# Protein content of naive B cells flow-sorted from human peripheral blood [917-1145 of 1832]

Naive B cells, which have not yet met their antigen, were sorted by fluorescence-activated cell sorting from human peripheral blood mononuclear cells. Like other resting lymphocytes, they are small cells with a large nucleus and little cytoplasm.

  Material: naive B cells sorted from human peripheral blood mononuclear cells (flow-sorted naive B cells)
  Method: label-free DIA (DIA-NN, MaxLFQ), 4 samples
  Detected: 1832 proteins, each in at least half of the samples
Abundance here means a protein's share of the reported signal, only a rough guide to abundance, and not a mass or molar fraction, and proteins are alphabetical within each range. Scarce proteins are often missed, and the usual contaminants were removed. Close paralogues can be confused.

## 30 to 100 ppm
{"Gene": "ABRAXAS2", "Protein name": "BRISC complex subunit Abraxas 2"}
{"Gene": "ACIN1", "Protein name": "Apoptotic chromatin condensation inducer in the nucleus"}
{"Gene": "ACSS1", "Protein name": "Acetyl-coenzyme A synthetase 2-like, mitochondrial"}
{"Gene": "ADPRS", "Protein name": "ADP-ribosylhydrolase ARH3"}
{"Gene": "AIMP1", "Protein name": "Aminoacyl tRNA synthase complex-interacting multifunctional protein 1"}
{"Gene": "AIP", "Protein name": "AH receptor-interacting protein"}
{"Gene": "AKR7A2", "Protein name": "Aflatoxin B1 aldehyde reductase member 2"}
{"Gene": "ALDH16A1", "Protein name": "Aldehyde dehydrogenase family 16 member A1"}
{"Gene": "ANKRD44", "Protein name": "Serine/threonine-protein phosphatase 6 regulatory ankyrin repeat subunit B"}
{"Gene": "AP1M1", "Protein name": "AP-1 complex subunit mu-1"}
{"Gene": "ARF6", "Protein name": "ADP-ribosylation factor 6"}
{"Gene": "ARHGAP1", "Protein name": "Rho GTPase-activating protein 1"}
{"Gene": "ARHGAP30", "Protein name": "Rho GTPase-activating protein 30"}
{"Gene": "ARHGAP4", "Protein name": "Rho GTPase-activating protein 4"}
{"Gene": "ARHGAP45", "Protein name": "Rho GTPase-activating protein 45"}
{"Gene": "ARHGEF18", "Protein name": "Rho guanine nucleotide exchange factor 18"}
{"Gene": "ARHGEF6", "Protein name": "Rho guanine nucleotide exchange factor 6"}
{"Gene": "ATP5MG", "Protein name": "ATP synthase F(0) complex subunit g, mitochondrial"}
{"Gene": "ATP5PD", "Protein name": "ATP synthase peripheral stalk subunit d, mitochondrial"}
{"Gene": "B2M", "Protein name": "Beta-2-microglobulin"}
{"Gene": "BCAT2", "Protein name": "Branched-chain-amino-acid aminotransferase, mitochondrial"}
{"Gene": "BLVRB", "Protein name": "Flavin reductase (NADPH)"}
{"Gene": "BPNT1", "Protein name": "3'(2'),5'-bisphosphate nucleotidase 1"}
{"Gene": "BZW1", "Protein name": "eIF5-mimic protein 2"}
{"Gene": "C19orf53", "Protein name": "Leydig cell tumor 10 kDa protein homolog"}
{"Gene": "CAB39", "Protein name": "Calcium-binding protein 39"}
{"Gene": "CCAR1", "Protein name": "Cell division cycle and apoptosis regulator protein 1"}
{"Gene": "CD48", "Protein name": "CD48 antigen"}
{"Gene": "CD79B", "Protein name": "B-cell antigen receptor complex-associated protein beta chain"}
{"Gene": "CDC5L", "Protein name": "Cell division cycle 5-like protein"}
{"Gene": "CDV3", "Protein name": "Protein CDV3 homolog"}
{"Gene": "CEP41", "Protein name": "Centrosomal protein of 41 kDa"}
{"Gene": "CGGBP1", "Protein name": "CGG triplet repeat-binding protein 1"}
{"Gene": "CNP", "Protein name": "2',3'-cyclic-nucleotide 3'-phosphodiesterase"}
{"Gene": "CNPY2", "Protein name": "Protein canopy homolog 2"}
{"Gene": "COPS2", "Protein name": "COP9 signalosome complex subunit 2"}
{"Gene": "COPS4", "Protein name": "COP9 signalosome complex subunit 4"}
{"Gene": "CPNE3", "Protein name": "Copine-3"}
{"Gene": "CPSF1", "Protein name": "Cleavage and polyadenylation specificity factor subunit 1"}
{"Gene": "CPSF7", "Protein name": "Cleavage and polyadenylation specificity factor subunit 7"}
{"Gene": "CRLF3", "Protein name": "Cytokine receptor-like factor 3"}
{"Gene": "CTSB", "Protein name": "Cathepsin B"}
{"Gene": "CTSC", "Protein name": "Dipeptidyl peptidase 1"}
{"Gene": "CTSH", "Protein name": "Pro-cathepsin H"}
{"Gene": "CTSS", "Protein name": "Cathepsin S"}
{"Gene": "DDX5", "Protein name": "Probable ATP-dependent RNA helicase DDX5"}
{"Gene": "DDX6", "Protein name": "Probable ATP-dependent RNA helicase DDX6"}
{"Gene": "DHX15", "Protein name": "ATP-dependent RNA helicase DHX15"}
{"Gene": "DKC1", "Protein name": "H/ACA ribonucleoprotein complex subunit DKC1"}
{"Gene": "DMKN", "Protein name": "Dermokine"}
{"Gene": "DTD1", "Protein name": "D-aminoacyl-tRNA deacylase 1"}
{"Gene": "DYNC1I2", "Protein name": "Cytoplasmic dynein 1 intermediate chain 2"}
{"Gene": "EIF3A", "Protein name": "Eukaryotic translation initiation factor 3 subunit A"}
{"Gene": "EIF3E", "Protein name": "Eukaryotic translation initiation factor 3 subunit E"}
{"Gene": "EIF3F", "Protein name": "Eukaryotic translation initiation factor 3 subunit F"}
{"Gene": "EIF3K", "Protein name": "Eukaryotic translation initiation factor 3 subunit K"}
{"Gene": "EIF3L", "Protein name": "Eukaryotic translation initiation factor 3 subunit L"}
{"Gene": "EIF5", "Protein name": "Eukaryotic translation initiation factor 5"}
{"Gene": "EMG1", "Protein name": "Ribosomal RNA small subunit methyltransferase NEP1"}
{"Gene": "EPB41", "Protein name": "Protein 4.1"}
{"Gene": "EPS15L1", "Protein name": "Epidermal growth factor receptor substrate 15-like 1"}
{"Gene": "ERGIC1", "Protein name": "Endoplasmic reticulum-Golgi intermediate compartment protein 1"}
{"Gene": "ERO1A", "Protein name": "ERO1-like protein alpha"}
{"Gene": "ERP44", "Protein name": "Endoplasmic reticulum resident protein 44"}
{"Gene": "ESYT1", "Protein name": "Extended synaptotagmin-1"}
{"Gene": "FAM107B", "Protein name": "Protein FAM107B"}
{"Gene": "FCGR2B", "Protein name": "Low affinity immunoglobulin gamma Fc region receptor II-b"}
{"Gene": "FLOT2", "Protein name": "Flotillin-2"}
{"Gene": "FUBP3", "Protein name": "Far upstream element-binding protein 3"}
{"Gene": "G3BP1", "Protein name": "Ras GTPase-activating protein-binding protein 1"}
{"Gene": "GARS1", "Protein name": "Glycine--tRNA ligase"}
{"Gene": "GATAD2B", "Protein name": "Transcriptional repressor p66-beta"}
{"Gene": "GBP1", "Protein name": "Guanylate-binding protein 1"}
{"Gene": "GCA", "Protein name": "Grancalcin"}
{"Gene": "GDPD3", "Protein name": "Lysophospholipase D GDPD3"}
{"Gene": "GLRX3", "Protein name": "Glutaredoxin-3"}
{"Gene": "GM2A", "Protein name": "Ganglioside GM2 activator"}
{"Gene": "GRK2", "Protein name": "Beta-adrenergic receptor kinase 1"}
{"Gene": "GSS", "Protein name": "Glutathione synthetase"}
{"Gene": "HIBADH", "Protein name": "3-hydroxyisobutyrate dehydrogenase, mitochondrial"}
{"Gene": "HINT2", "Protein name": "Adenosine 5'-monophosphoramidase HINT2"}
{"Gene": "HLA-DPB1", "Protein name": "HLA class II histocompatibility antigen, DP beta 1 chain"}
{"Gene": "HMGN4", "Protein name": "High mobility group nucleosome-binding domain-containing protein 4"}
{"Gene": "HSD17B4", "Protein name": "Peroxisomal multifunctional enzyme type 2"}
{"Gene": "IARS2", "Protein name": "Isoleucine--tRNA ligase, mitochondrial"}
{"Gene": "IDH3G", "Protein name": "Isocitrate dehydrogenase [NAD] subunit gamma, mitochondrial"}
{"Gene": "IMPA2", "Protein name": "Inositol monophosphatase 2"}
{"Gene": "ISG20", "Protein name": "Interferon-stimulated gene 20 kDa protein"}
{"Gene": "ITGB2", "Protein name": "Integrin beta-2"}
{"Gene": "ITPA", "Protein name": "Inosine triphosphate pyrophosphatase"}
{"Gene": "LARS1", "Protein name": "Leucine--tRNA ligase, cytoplasmic"}
{"Gene": "LETM1", "Protein name": "Mitochondrial proton/calcium exchanger protein"}
{"Gene": "LGALS3", "Protein name": "Galectin-3"}
{"Gene": "LGALSL", "Protein name": "Galectin-related protein"}
{"Gene": "LHPP", "Protein name": "Phospholysine phosphohistidine inorganic pyrophosphate phosphatase"}
{"Gene": "LIMD2", "Protein name": "LIM domain-containing protein 2"}
{"Gene": "LMAN2", "Protein name": "Vesicular integral-membrane protein VIP36"}
{"Gene": "LNPEP", "Protein name": "Leucyl-cystinyl aminopeptidase"}
{"Gene": "LPXN", "Protein name": "Leupaxin"}
{"Gene": "MAPK1", "Protein name": "Mitogen-activated protein kinase 1"}
{"Gene": "MAPK13", "Protein name": "Mitogen-activated protein kinase 13"}
{"Gene": "MAT2A", "Protein name": "S-adenosylmethionine synthase isoform type-2"}
{"Gene": "MAT2B", "Protein name": "Methionine adenosyltransferase 2 subunit beta"}
{"Gene": "ME1", "Protein name": "NADP-dependent malic enzyme"}
{"Gene": "MLF2", "Protein name": "Myeloid leukemia factor 2"}
{"Gene": "MOB1B/MOB1A", "Protein name": "MOB kinase activator 1B"}
{"Gene": "MVP", "Protein name": "Major vault protein"}
{"Gene": "MYH13", "Protein name": "Myosin-13"}
{"Gene": "MYO18A", "Protein name": "Unconventional myosin-XVIIIa"}
{"Gene": "NAE1", "Protein name": "NEDD8-activating enzyme E1 regulatory subunit"}
{"Gene": "NARS1", "Protein name": "Asparagine--tRNA ligase, cytoplasmic"}
{"Gene": "NDUFS3", "Protein name": "NADH dehydrogenase [ubiquinone] iron-sulfur protein 3, mitochondrial"}
{"Gene": "NDUFV1", "Protein name": "NADH dehydrogenase [ubiquinone] flavoprotein 1, mitochondrial"}
{"Gene": "NIBAN3", "Protein name": "Protein Niban 3"}
{"Gene": "NT5C3A", "Protein name": "Cytosolic 5'-nucleotidase 3A"}
{"Gene": "NUDT21", "Protein name": "Cleavage and polyadenylation specificity factor subunit 5"}
{"Gene": "NUP93", "Protein name": "Nuclear pore complex protein Nup93"}
{"Gene": "OSTF1", "Protein name": "Osteoclast-stimulating factor 1"}
{"Gene": "PABPC1", "Protein name": "Polyadenylate-binding protein 1"}
{"Gene": "PADI2", "Protein name": "Protein-arginine deiminase type-2"}
{"Gene": "PARVG", "Protein name": "Gamma-parvin"}
{"Gene": "PAX5", "Protein name": "Paired box protein Pax-5"}
{"Gene": "PCNA", "Protein name": "Proliferating cell nuclear antigen"}
{"Gene": "PDCD6", "Protein name": "Programmed cell death protein 6"}
{"Gene": "PDLIM2", "Protein name": "PDZ and LIM domain protein 2"}
{"Gene": "PDS5B", "Protein name": "Sister chromatid cohesion protein PDS5 homolog B"}
{"Gene": "PFKP", "Protein name": "ATP-dependent 6-phosphofructokinase, platelet type"}
{"Gene": "PIK3AP1", "Protein name": "Phosphoinositide 3-kinase adapter protein 1"}
{"Gene": "PITHD1", "Protein name": "PITH domain-containing protein 1"}
{"Gene": "PLBD2", "Protein name": "Putative phospholipase B-like 2"}
{"Gene": "PML", "Protein name": "Protein PML"}
{"Gene": "PMM2", "Protein name": "Phosphomannomutase 2"}
{"Gene": "POLDIP3", "Protein name": "Polymerase delta-interacting protein 3"}
{"Gene": "POLR2B", "Protein name": "DNA-directed RNA polymerase II subunit RPB2"}
{"Gene": "PPCS", "Protein name": "Phosphopantothenate--cysteine ligase"}
{"Gene": "PPP2CB/PPP2CA", "Protein name": "Serine/threonine-protein phosphatase 2A catalytic subunit beta isoform"}
{"Gene": "PPP2R2A", "Protein name": "Serine/threonine-protein phosphatase 2A 55 kDa regulatory subunit B alpha isoform"}
{"Gene": "PPT1", "Protein name": "Palmitoyl-protein thioesterase 1"}
{"Gene": "PRKCB", "Protein name": "Protein kinase C beta type"}
{"Gene": "PRMT1", "Protein name": "Protein arginine N-methyltransferase 1"}
{"Gene": "PRPF3", "Protein name": "U4/U6 small nuclear ribonucleoprotein Prp3"}
{"Gene": "PRPF40A", "Protein name": "Pre-mRNA-processing factor 40 homolog A"}
{"Gene": "PRPS1", "Protein name": "Ribose-phosphate pyrophosphokinase 1"}
{"Gene": "PSMB5", "Protein name": "Proteasome subunit beta type-5"}
{"Gene": "PSMB7", "Protein name": "Proteasome subunit beta type-7"}
{"Gene": "PSMC5", "Protein name": "26S proteasome regulatory subunit 8"}
{"Gene": "PSMC6", "Protein name": "26S proteasome regulatory subunit 10B"}
{"Gene": "PSMD11", "Protein name": "26S proteasome non-ATPase regulatory subunit 11"}
{"Gene": "PSMD14", "Protein name": "26S proteasome non-ATPase regulatory subunit 14"}
{"Gene": "PSMD3", "Protein name": "26S proteasome non-ATPase regulatory subunit 3"}
{"Gene": "PTER", "Protein name": "N-acetyltaurine hydrolase"}
{"Gene": "PTPRCAP", "Protein name": "Protein tyrosine phosphatase receptor type C-associated protein"}
{"Gene": "PUF60", "Protein name": "Poly(U)-binding-splicing factor PUF60"}
{"Gene": "PYCARD", "Protein name": "Apoptosis-associated speck-like protein containing a CARD"}
{"Gene": "RAB10", "Protein name": "Ras-related protein Rab-10"}
{"Gene": "RAB4B", "Protein name": "Ras-related protein Rab-4B"}
{"Gene": "RAB5A", "Protein name": "Ras-related protein Rab-5A"}
{"Gene": "RAB6A", "Protein name": "Ras-related protein Rab-6A"}
{"Gene": "RAD23A", "Protein name": "UV excision repair protein RAD23 homolog A"}
{"Gene": "RALB", "Protein name": "Ras-related protein Ral-B"}
{"Gene": "RANGAP1", "Protein name": "Ran GTPase-activating protein 1"}
{"Gene": "RAP2B", "Protein name": "Ras-related protein Rap-2b"}
{"Gene": "RARS1", "Protein name": "Arginine--tRNA ligase, cytoplasmic"}
{"Gene": "RAVER1", "Protein name": "Ribonucleoprotein PTB-binding 1"}
{"Gene": "RBM25", "Protein name": "RNA-binding protein 25"}
{"Gene": "RBM4", "Protein name": "RNA-binding protein 4"}
{"Gene": "RGS19", "Protein name": "Regulator of G-protein signaling 19"}
{"Gene": "RIPOR2", "Protein name": "Rho family-interacting cell polarization regulator 2"}
{"Gene": "RNPS1", "Protein name": "RNA-binding protein with serine-rich domain 1"}
{"Gene": "RPIA", "Protein name": "Ribose-5-phosphate isomerase"}
{"Gene": "RPL21", "Protein name": "Large ribosomal subunit protein eL21"}
{"Gene": "RPL36AL", "Protein name": "Ribosomal protein eL42-like"}
{"Gene": "RPS17", "Protein name": "Small ribosomal subunit protein eS17"}
{"Gene": "RPS6KA3", "Protein name": "Ribosomal protein S6 kinase alpha-3"}
{"Gene": "RRAS2", "Protein name": "Ras-related protein R-Ras2"}
{"Gene": "RSL1D1", "Protein name": "Ribosomal L1 domain-containing protein 1"}
{"Gene": "RTRAF", "Protein name": "RNA transcription, translation and transport factor protein"}
{"Gene": "RUFY1", "Protein name": "RUN and FYVE domain-containing protein 1"}
{"Gene": "S100A6", "Protein name": "Protein S100-A6"}
{"Gene": "SAP18", "Protein name": "Histone deacetylase complex subunit SAP18"}
{"Gene": "SARS1", "Protein name": "Serine--tRNA ligase, cytoplasmic"}
{"Gene": "SEC24C", "Protein name": "Protein transport protein Sec24C"}
{"Gene": "SEC61A1", "Protein name": "Protein transport protein Sec61 subunit alpha isoform 1"}
{"Gene": "SGSH", "Protein name": "N-sulphoglucosamine sulphohydrolase"}
{"Gene": "SH3GLB2", "Protein name": "Endophilin-B2"}
{"Gene": "SKP1", "Protein name": "S-phase kinase-associated protein 1"}
{"Gene": "SLC25A1", "Protein name": "Tricarboxylate transport protein, mitochondrial"}
{"Gene": "SLC25A11", "Protein name": "Mitochondrial 2-oxoglutarate/malate carrier protein"}
{"Gene": "SLC25A12", "Protein name": "Electrogenic aspartate/glutamate antiporter SLC25A12, mitochondrial"}
{"Gene": "SLC25A6", "Protein name": "ADP/ATP translocase 3"}
{"Gene": "SMARCD2", "Protein name": "SWI/SNF-related matrix-associated actin-dependent regulator of chromatin subfamily D member 2"}
{"Gene": "SMARCE1", "Protein name": "SWI/SNF-related matrix-associated actin-dependent regulator of chromatin subfamily E member 1"}
{"Gene": "SNRNP40", "Protein name": "U5 small nuclear ribonucleoprotein 40 kDa protein"}
{"Gene": "SNW1", "Protein name": "SNW domain-containing protein 1"}
{"Gene": "SNX18", "Protein name": "Sorting nexin-18"}
{"Gene": "SP100", "Protein name": "Nuclear autoantigen Sp-100"}
{"Gene": "SPCS2", "Protein name": "Signal peptidase complex subunit 2"}
{"Gene": "SRSF9", "Protein name": "Serine/arginine-rich splicing factor 9"}
{"Gene": "STAT1", "Protein name": "Signal transducer and activator of transcription 1-alpha/beta"}
{"Gene": "STK10", "Protein name": "Serine/threonine-protein kinase 10"}
{"Gene": "STRAP", "Protein name": "Serine-threonine kinase receptor-associated protein"}
{"Gene": "STT3A", "Protein name": "Dolichyl-diphosphooligosaccharide--protein glycosyltransferase subunit STT3A"}
{"Gene": "SUCLG1", "Protein name": "Succinate--CoA ligase [ADP/GDP-forming] subunit alpha, mitochondrial"}
{"Gene": "SUN2", "Protein name": "SUN domain-containing protein 2"}
{"Gene": "SUPT16H", "Protein name": "FACT complex subunit SPT16"}
{"Gene": "TMEM205", "Protein name": "Transmembrane protein 205"}
{"Gene": "TMSB4X", "Protein name": "Thymosin beta-4"}
{"Gene": "TMT1A", "Protein name": "Thiol S-methyltransferase TMT1A"}
{"Gene": "TMX3", "Protein name": "Protein disulfide-isomerase TMX3"}
{"Gene": "TMX4", "Protein name": "Thioredoxin-related transmembrane protein 4"}
{"Gene": "TNFAIP8", "Protein name": "Tumor necrosis factor alpha-induced protein 8"}
{"Gene": "TNPO1", "Protein name": "Transportin-1"}
{"Gene": "TOLLIP", "Protein name": "Toll-interacting protein"}
{"Gene": "TOP1", "Protein name": "DNA topoisomerase 1"}
{"Gene": "TOP2B", "Protein name": "DNA topoisomerase 2-beta"}
{"Gene": "TPR", "Protein name": "Nucleoprotein TPR"}
{"Gene": "TPT1", "Protein name": "Translationally-controlled tumor protein"}
{"Gene": "TWF2", "Protein name": "Twinfilin-2"}
{"Gene": "UBE2D3", "Protein name": "Ubiquitin-conjugating enzyme E2 D3"}
{"Gene": "UBE2M", "Protein name": "NEDD8-conjugating enzyme Ubc12"}
{"Gene": "UBQLN2", "Protein name": "Ubiquilin-2"}
{"Gene": "UBXN1", "Protein name": "UBX domain-containing protein 1"}
{"Gene": "UGDH", "Protein name": "UDP-glucose 6-dehydrogenase"}
{"Gene": "UPF1", "Protein name": "Regulator of nonsense transcripts 1"}
{"Gene": "VAMP3", "Protein name": "Vesicle-associated membrane protein 3"}
{"Gene": "VTA1", "Protein name": "Vacuolar protein sorting-associated protein VTA1 homolog"}
{"Gene": "WDR82", "Protein name": "WD repeat-containing protein 82"}
{"Gene": "XPNPEP1", "Protein name": "Xaa-Pro aminopeptidase 1"}
{"Gene": "YY1", "Protein name": "Transcriptional repressor protein YY1"}